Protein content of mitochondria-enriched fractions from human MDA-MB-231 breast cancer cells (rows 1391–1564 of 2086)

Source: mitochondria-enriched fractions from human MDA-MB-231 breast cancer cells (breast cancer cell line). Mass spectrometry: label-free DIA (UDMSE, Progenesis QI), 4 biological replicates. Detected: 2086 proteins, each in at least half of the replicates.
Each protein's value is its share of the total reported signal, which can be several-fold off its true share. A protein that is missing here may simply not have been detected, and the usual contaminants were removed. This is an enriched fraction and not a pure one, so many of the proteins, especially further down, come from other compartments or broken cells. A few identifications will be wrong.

CASP8-associated protein 2 (CASP8AP2) [Q9UKL3]: 17 ppm, usual location: cytoplasm and nucleus; Protein WWC3 (WWC3) [Q9ULE0]: 17 ppm, usual location: cytoplasm and cytosol; Dolichol-phosphate mannosyltransferase subunit 1 (DPM1) [O60762]: 17 ppm, usual location: endoplasmic reticulum; Zinc finger protein 445 (ZNF445) [P59923]: 17 ppm, usual location: nucleus; Twinfilin-2 (TWF2) [Q6IBS0]: 17 ppm, usual location: cytoplasm and cytoskeleton; Heterogeneous nuclear ribonucleoprotein M (HNRNPM) [P52272]: 17 ppm, usual location: nucleus and nucleolus; Galectin-1 (LGALS1) [P09382]: 17 ppm, found in 3 of 4, usual location: secreted and extracellular space; Histone-lysine N-methyltransferase 2C (KMT2C) [Q8NEZ4]: 17 ppm, usual location: nucleus; Probable helicase senataxin (SETX) [Q7Z333]: 17 ppm, usual location: nucleus and nucleoplasm; TP53-binding protein 1 (TP53BP1) [Q12888]: 17 ppm, usual location: nucleus and chromosome; Rho guanine nucleotide exchange factor 10 (ARHGEF10) [O15013]: 17 ppm; Small G protein signaling modulator 1 (SGSM1) [Q2NKQ1]: 17 ppm, usual location: Golgi and cytoplasmic vesicle membrane.
Mannan-binding lectin serine protease 2 (MASP2) [O00187]: 17 ppm, usual location: secreted; Androglobin (ADGB) [Q8N7X0]: 17 ppm, found in 3 of 4, usual location: cell projection and cilium; Transcription factor IIIB 90 kDa subunit (BRF1) [Q92994]: 17 ppm, usual location: nucleus; Laminin subunit beta-3 (LAMB3) [Q13751]: 17 ppm, usual location: secreted and extracellular space; Disks large homolog 2 (DLG2) [Q15700]: 17 ppm, usual location: cell membrane and postsynaptic density; Chromodomain-helicase-DNA-binding protein 1-like (CHD1L) [Q86WJ1]: 17 ppm, usual location: nucleus and chromosome; Activating signal cointegrator 1 complex subunit 3 (ASCC3) [Q8N3C0]: 17 ppm, usual location: nucleus and cytoplasm; Lysine-specific demethylase 3B (KDM3B) [Q7LBC6]: 17 ppm, usual location: nucleus; Wolframin (WFS1) [O76024]: 17 ppm, usual location: endoplasmic reticulum and cytoplasmic vesicle; Proteasome activator complex subunit 4 (PSME4) [Q14997]: 17 ppm, found in 3 of 4, usual location: cytoplasm and cytosol; Voltage-dependent L-type calcium channel subunit beta-1 (CACNB1) [Q02641]: 17 ppm, usual location: cell membrane and sarcolemma; Coiled-coil domain-containing protein 88B (CCDC88B) [A6NC98]: 17 ppm, usual location: membrane and cytoplasm.
Bridging integrator 3 (BIN3) [Q9NQY0]: 17 ppm, usual location: cytoplasm and cytoskeleton; Toll-like receptor 7 (TLR7) [Q9NYK1]: 17 ppm, usual location: endoplasmic reticulum and endosome; Myosin light chain kinase, smooth muscle (MYLK) [Q15746]: 16 ppm, usual location: cytoplasm and cell projection; Glutaminase kidney isoform, mitochondrial (GLS) [O94925]: 16 ppm, usual location: mitochondrion and cytoplasm; Glutamine--tRNA ligase (QARS1) [P47897]: 16 ppm, found in 3 of 4, usual location: cytoplasm and cytosol; Rho guanine nucleotide exchange factor 10-like protein (ARHGEF10L) [Q9HCE6]: 16 ppm, usual location: cytoplasm; Kelch repeat and BTB domain-containing protein 12 (KBTBD12) [Q3ZCT8]: 16 ppm; Small ribosomal subunit protein uS3 (RPS3) [P23396]: 16 ppm, usual location: cytoplasm and nucleus; Thyrotropin-releasing hormone-degrading ectoenzyme (TRHDE) [Q9UKU6]: 16 ppm, usual location: membrane; Poly(ADP-ribose) glycohydrolase (PARG) [Q86W56]: 16 ppm, usual location: nucleus and cytoplasm; Tricarboxylate transport protein, mitochondrial (SLC25A1) [P53007]: 16 ppm, usual location: mitochondrion; Mitochondrial glutamate carrier 1 (SLC25A22/SLC25A18) [Q9H936]: 16 ppm, usual location: mitochondrion.
Retroelement silencing factor 1 (RESF1) [Q9HCM1]: 16 ppm, usual location: nucleus; Rotatin (RTTN) [Q86VV8]: 16 ppm, found in 3 of 4, usual location: cytoplasm and cytoskeleton; Tensin-3 (TNS3) [Q68CZ2]: 16 ppm, usual location: cell junction and focal adhesion; Tubby-related protein 1 (TULP1) [O00294]: 15 ppm, usual location: cytoplasm and cell membrane; Gamma-secretase-activating protein (GSAP) [A4D1B5]: 15 ppm, usual location: Golgi; Suppression of tumorigenicity 18 protein (ST18) [O60284]: 15 ppm, found in 3 of 4, usual location: nucleus; Striated muscle preferentially expressed protein kinase (SPEG) [Q15772]: 15 ppm, usual location: nucleus; Glutamine amidotransferase-like class 1 domain-containing protein 3, mitochondrial (GATD3) [P0DPI2]: 15 ppm, found in 3 of 4, usual location: mitochondrion; Rab GTPase-activating protein 1 (RABGAP1) [Q9Y3P9]: 15 ppm, found in 3 of 4, usual location: cytoplasm and cytosol; Synaptonemal complex protein 2-like (SYCP2L) [Q5T4T6]: 15 ppm, usual location: nucleus and chromosome; Laminin subunit beta-1 (LAMB1) [P07942]: 15 ppm, usual location: secreted and extracellular space; Delta(24)-sterol reductase (DHCR24) [Q15392]: 15 ppm, usual location: endoplasmic reticulum and Golgi.
Fragile X messenger ribonucleoprotein 1 (FMR1) [Q06787]: 15 ppm, found in 3 of 4, usual location: cytoplasm and cytoplasmic ribonucleoprotein granule; Pro-interleukin-16 (IL16) [Q14005]: 15 ppm, usual location: secreted and cytoplasm; Uncharacterized protein KIAA1671 (KIAA1671) [Q9BY89]: 15 ppm; Protein scribble homolog (SCRIB/LRRC1) [Q14160]: 15 ppm, usual location: cell membrane and cell junction; Protocadherin gamma-C3 (PCDHGC3) [Q9UN70]: 15 ppm, usual location: cell membrane; E3 ubiquitin-protein ligase BRE1A (RNF20) [Q5VTR2]: 15 ppm, usual location: nucleus; Rap guanine nucleotide exchange factor 3 (RAPGEF3) [O95398]: 15 ppm, usual location: endomembrane system; Extracellular matrix organizing protein FRAS1 (FRAS1) [Q86XX4]: 15 ppm, found in 3 of 4, usual location: cell membrane; Netrin-4 (NTN4) [Q9HB63]: 15 ppm, usual location: secreted and extracellular space; Calumenin (CALU) [O43852]: 15 ppm, found in 3 of 4, usual location: endoplasmic reticulum and Golgi; LLGL scribble cell polarity complex component 2 (LLGL2) [Q6P1M3]: 14 ppm, usual location: cytoplasm; Matrin-3 (MATR3) [P43243]: 14 ppm, usual location: nucleus.
Phosphoenolpyruvate carboxykinase, cytosolic [GTP] (PCK1) [P35558]: 14 ppm, usual location: cytoplasm and cytosol; Integrator complex subunit 4 (INTS4) [Q96HW7]: 14 ppm, usual location: nucleus and cytoplasm; SAP domain-containing ribonucleoprotein (SARNP) [P82979]: 14 ppm, found in 2 of 4, usual location: nucleus; Plexin-A4 (PLXNA4) [Q9HCM2]: 14 ppm, found in 2 of 4, usual location: cell membrane; Myosin-15 (MYH15) [Q9Y2K3]: 14 ppm, usual location: cytoplasm and myofibril; Methionine--tRNA ligase, cytoplasmic (MARS1) [P56192]: 14 ppm, found in 3 of 4, usual location: cytoplasm and cytosol; Lysine-specific demethylase 4A (KDM4A) [O75164]: 14 ppm, found in 3 of 4, usual location: nucleus; Chromodomain-helicase-DNA-binding protein 3 (CHD3) [Q12873]: 14 ppm, usual location: nucleus and pml body; Mitochondrial ribonuclease P catalytic subunit (PRORP) [O15091]: 14 ppm, usual location: mitochondrion; NACHT, LRR and PYD domains-containing protein 12 (NLRP12) [P59046]: 14 ppm, usual location: cytoplasm; Pecanex-like protein 1 (PCNX1) [Q96RV3]: 14 ppm, usual location: membrane; Ryanodine receptor 1 (RYR1) [P21817]: 14 ppm, usual location: sarcoplasmic reticulum membrane.
Protein flightless-1 homolog (FLII) [Q13045]: 14 ppm, usual location: nucleus and cytoplasm; Neurofascin (NFASC) [O94856]: 14 ppm, usual location: cell membrane and cell junction; Unconventional myosin-X (MYO10) [Q9HD67]: 14 ppm, usual location: cytoplasm and cytosol; WD repeat and FYVE domain-containing protein 3 (WDFY3) [Q8IZQ1]: 14 ppm, usual location: nucleus and cytoplasm; NADH dehydrogenase [ubiquinone] 1 beta subcomplex subunit 10 (NDUFB10) [O96000]: 14 ppm, found in 3 of 4, usual location: mitochondrion; Ubiquitin carboxyl-terminal hydrolase 34 (USP34) [Q70CQ2]: 14 ppm; Isocitrate dehydrogenase [NADP] cytoplasmic (IDH1) [O75874]: 14 ppm, usual location: cytoplasm and cytosol; Enoyl-CoA delta isomerase 2 (ECI2) [O75521]: 14 ppm, found in 3 of 4, usual location: mitochondrion and peroxisome; Solute carrier family 38 member 10 (SLC38A10) [Q9HBR0]: 14 ppm, found in 3 of 4, usual location: membrane; Polyribonucleotide nucleotidyltransferase 1, mitochondrial (PNPT1) [Q8TCS8]: 14 ppm, usual location: cytoplasm and mitochondrion; Unconventional myosin-XVI (MYO16) [Q9Y6X6]: 14 ppm, usual location: cytoplasm; Dysferlin (DYSF) [O75923]: 14 ppm, found in 3 of 4, usual location: cell membrane and sarcolemma.
Phosphatidylinositol 4-phosphate 3-kinase C2 domain-containing subunit alpha (PIK3C2A) [O00443]: 14 ppm, usual location: cell membrane and cytoplasmic vesicle; Glutamate receptor ionotropic, kainate 3 (GRIK3) [Q13003]: 14 ppm, usual location: cell membrane and postsynaptic cell membrane; 1-phosphatidylinositol 3-phosphate 5-kinase (PIKFYVE) [Q9Y2I7]: 14 ppm, usual location: endosome membrane and early endosome membrane; Lysophosphatidylcholine acyltransferase 1 (LPCAT1) [Q8NF37]: 14 ppm, usual location: endoplasmic reticulum and Golgi; Exostosin-1 (EXT1) [Q16394]: 14 ppm, found in 2 of 4, usual location: Golgi and endoplasmic reticulum; Protein S100-A6 (S100A6) [P06703]: 14 ppm, usual location: nucleus and cytoplasm; Connector enhancer of kinase suppressor of ras 2 (CNKSR2) [Q8WXI2]: 13 ppm, found in 3 of 4, usual location: cytoplasm and membrane; Ubiquitin carboxyl-terminal hydrolase 32 (USP32) [Q8NFA0]: 13 ppm, usual location: Golgi; Disks large homolog 1 (DLG1) [Q12959]: 13 ppm, usual location: cell membrane and basolateral cell membrane; Liprin-alpha-4 (PPFIA4) [O75335]: 13 ppm, usual location: cytoplasm and cell surface; Dynein regulatory complex protein 9 (IQCG) [Q9H095]: 13 ppm, usual location: cytoplasm and cell projection; Pleckstrin-2 (PLEK2) [Q9NYT0]: 13 ppm, usual location: cell projection and lamellipodium membrane.
Telomerase-binding protein EST1A (SMG6) [Q86US8]: 13 ppm, usual location: nucleus and nucleolus; Eukaryotic peptide chain release factor GTP-binding subunit ERF3A (GSPT1) [P15170]: 13 ppm, found in 3 of 4; Centriolar coiled-coil protein of 110 kDa (CCP110) [O43303]: 13 ppm, usual location: cytoplasm and cytoskeleton; Nipped-B-like protein (NIPBL) [Q6KC79]: 13 ppm, usual location: nucleus and chromosome; DENN domain-containing protein 2B (DENND2B) [P78524]: 13 ppm, usual location: cytoplasm and cell cortex; Sodium/potassium-transporting ATPase subunit alpha-2 (ATP1A2) [P50993]: 13 ppm, usual location: membrane and cell membrane; Neuron navigator 3 (NAV3) [Q8IVL0]: 13 ppm, usual location: nucleus; Unconventional myosin-Ie (MYO1E) [Q12965]: 13 ppm, usual location: cytoplasm and cytoskeleton; Non-POU domain-containing octamer-binding protein (NONO) [Q15233]: 13 ppm, usual location: nucleus and nucleolus; Condensin complex subunit 3 (NCAPG) [Q9BPX3]: 13 ppm, usual location: nucleus and cytoplasm; Retinal guanylyl cyclase 1 (GUCY2D) [Q02846]: 13 ppm, found in 3 of 4, usual location: photoreceptor outer segment membrane and endoplasmic reticulum; Voltage-dependent R-type calcium channel subunit alpha-1E (CACNA1E) [Q15878]: 13 ppm, found in 3 of 4, usual location: membrane.
Protein THEMIS2 (THEMIS2) [Q5TEJ8]: 13 ppm, usual location: nucleus and cytoplasm; Microtubule cross-linking factor 1 (MTCL1) [Q9Y4B5]: 13 ppm, usual location: lateral cell membrane and apical cell membrane; Guanine nucleotide-binding protein G(i) subunit alpha-3 (GNAI3) [P08754]: 13 ppm, usual location: cytoplasm and cell membrane; Vascular endothelial growth factor receptor 3 (FLT4) [P35916]: 13 ppm, found in 3 of 4, usual location: cell membrane and cytoplasm; DIS3-like exonuclease 2 (DIS3L2) [Q8IYB7]: 13 ppm, usual location: cytoplasm and p-body; BTB/POZ domain-containing protein 9 (BTBD9) [Q96Q07]: 13 ppm; CD109 antigen (CD109) [Q6YHK3]: 13 ppm, usual location: cell membrane; GTPase KRas (KRAS) [P01116]: 13 ppm, usual location: cell membrane and endomembrane system; Protein eva-1 homolog C (EVA1C) [P58658]: 12 ppm, usual location: membrane; Oxysterol-binding protein-related protein 8 (OSBPL8) [Q9BZF1]: 12 ppm, usual location: endoplasmic reticulum and nucleus; Lysosome-associated membrane glycoprotein 1 (LAMP1) [P11279]: 12 ppm, usual location: lysosome and endosome membrane; Copine-1 (CPNE1) [Q99829]: 12 ppm, usual location: nucleus and cytoplasm.
CCAAT/enhancer-binding protein zeta (CEBPZ) [Q03701]: 12 ppm, usual location: nucleus; Probable phospholipid-transporting ATPase IIA (ATP9A) [O75110]: 12 ppm, usual location: early endosome membrane and recycling endosome membrane; Microcephalin (MCPH1) [Q8NEM0]: 12 ppm, found in 3 of 4, usual location: cytoplasm and cytoskeleton; REST corepressor 1 (RCOR1) [Q9UKL0]: 12 ppm, found in 2 of 4, usual location: nucleus; Discoidin, CUB and LCCL domain-containing protein 2 (DCBLD2) [Q96PD2]: 12 ppm, usual location: membrane; NADH-ubiquinone oxidoreductase chain 5 (MT-ND5) [P03915]: 12 ppm, found in 3 of 4, usual location: mitochondrion; Leucine-rich repeat-containing protein 53 (LRRC53) [A6NM62]: 12 ppm, usual location: membrane; 6-phosphofructo-2-kinase/fructose-2,6-bisphosphatase 4 (PFKFB4) [Q16877]: 12 ppm; Vigilin (HDLBP) [Q00341]: 12 ppm, usual location: cytoplasm and nucleus; Collectin-12 (COLEC12) [Q5KU26]: 12 ppm, usual location: membrane; Amyloid-beta precursor protein (APP) [P05067]: 12 ppm, found in 3 of 4, usual location: cell membrane and membrane; cAMP-regulated phosphoprotein 21 (ARPP21) [Q9UBL0]: 12 ppm, usual location: cytoplasm.
NADH dehydrogenase [ubiquinone] 1 beta subcomplex subunit 8, mitochondrial (NDUFB8) [O95169]: 12 ppm, usual location: mitochondrion; Zinc finger C3H1 domain-containing protein (ZFC3H1) [O60293]: 12 ppm, usual location: nucleus; ATP-dependent RNA helicase DHX15 (DHX15) [O43143]: 12 ppm, usual location: nucleus and nucleolus; Bifunctional heparan sulfate N-deacetylase/N-sulfotransferase 4 (NDST4) [Q9H3R1]: 12 ppm, found in 3 of 4, usual location: Golgi; Matrilin-2 (MATN2) [O00339]: 12 ppm, usual location: secreted; Recombining binding protein suppressor of hairless (RBPJ) [Q06330]: 12 ppm, found in 2 of 4, usual location: nucleus and cytoplasm; TGF-beta-activated kinase 1 and MAP3K7-binding protein 2 (TAB2) [Q9NYJ8]: 11 ppm, usual location: membrane and endosome membrane; SAFB-like transcription modulator (SLTM) [Q9NWH9]: 11 ppm, usual location: nucleus; Regulator of microtubule dynamics protein 1 (RMDN1) [Q96DB5]: 11 ppm, usual location: cytoplasm and cytoskeleton; Zinc finger protein GLIS1 (GLIS1) [Q8NBF1]: 11 ppm, usual location: nucleus; Codanin-1 (CDAN1) [Q8IWY9]: 11 ppm, usual location: cytoplasm and nucleus; Ryanodine receptor 2 (RYR2/TPD52) [Q92736]: 11 ppm, usual location: sarcoplasmic reticulum membrane.
Focadhesin (FOCAD) [Q5VW36]: 11 ppm, found in 3 of 4, usual location: cell junction and focal adhesion; Deleted in lung and esophageal cancer protein 1 (DLEC1) [Q9Y238]: 11 ppm, usual location: cytoplasm; HEAT repeat-containing protein 5B (HEATR5B) [Q9P2D3]: 11 ppm, usual location: cytoplasm and perinuclear region; Synaptonemal complex protein 1 (SYCP1) [Q15431]: 11 ppm, usual location: nucleus and chromosome; Ubiquitin carboxyl-terminal hydrolase 9X (USP9X) [Q93008]: 11 ppm, usual location: cytoplasm and cytosol; Adenosine kinase (ADK) [P55263]: 11 ppm, usual location: nucleus and cytoplasm; Usherin (USH2A) [O75445]: 11 ppm, usual location: cell projection and stereocilium membrane; Band 4.1-like protein 2 (EPB41L2) [O43491]: 11 ppm, found in 3 of 4, usual location: cytoplasm and cytoskeleton; T-complex protein 1 subunit theta (CCT8) [P50990]: 11 ppm, usual location: cytoplasm and cytoskeleton; Cyclic AMP-responsive element-binding protein 3-like protein 2 (CREB3L2) [Q70SY1]: 11 ppm, found in 2 of 4, usual location: endoplasmic reticulum and nucleus; Serine-protein kinase ATM (ATM) [Q13315]: 11 ppm, usual location: nucleus and cytoplasmic vesicle; ATP-dependent zinc metalloprotease YME1L1 (YME1L1) [Q96TA2]: 11 ppm, usual location: mitochondrion.
Zinc finger protein Rlf (RLF) [Q13129]: 11 ppm, found in 3 of 4, usual location: nucleus; Intermembrane lipid transfer protein VPS13B (VPS13B) [Q7Z7G8]: 11 ppm, usual location: recycling endosome membrane and cytoplasmic vesicle; 3-mercaptopyruvate sulfurtransferase (MPST) [P25325]: 11 ppm, usual location: cytoplasm and mitochondrion; Dipeptidyl peptidase 3 (DPP3) [Q9NY33]: 11 ppm, found in 3 of 4, usual location: cytoplasm and cytosol; SLIT-ROBO Rho GTPase-activating protein 3 (SRGAP3) [O43295]: 11 ppm; Plexin-A3 (PLXNA3) [P51805]: 10 ppm, usual location: cell membrane; Transcriptional regulator ATRX (ATRX) [P46100]: 10 ppm, usual location: nucleus and chromosome; Small ribosomal subunit protein uS5m (MRPS5) [P82675]: 10 ppm, found in 3 of 4, usual location: mitochondrion; Structural maintenance of chromosomes protein 6 (SMC6) [Q96SB8]: 10 ppm, usual location: nucleus and chromosome; Suppressor of IKBKE 1 (SIKE1) [Q9BRV8]: 10 ppm, usual location: cytoplasm; WD repeat-containing protein 19 (WDR19) [Q8NEZ3]: 10 ppm, found in 3 of 4, usual location: cell projection and cilium; Protogenin (PRTG) [Q2VWP7]: 10 ppm, found in 3 of 4, usual location: membrane.
Signal recognition particle 14 kDa protein (SRP14) [P37108]: 10 ppm, usual location: cytoplasm; Cytospin-B (SPECC1) [Q5M775]: 10 ppm, found in 2 of 4, usual location: nucleus and membrane; Dihydroorotate dehydrogenase (quinone), mitochondrial (DHODH) [Q02127]: 10 ppm, usual location: mitochondrion; Protein PML (PML) [P29590]: 10 ppm, found in 3 of 4, usual location: nucleus and nucleoplasm; WD repeat- and FYVE domain-containing protein 4 (WDFY4) [Q6ZS81]: 10 ppm, usual location: early endosome and endoplasmic reticulum; Dynactin subunit 2 (DCTN2) [Q13561]: 10 ppm, usual location: cytoplasm and cytoskeleton.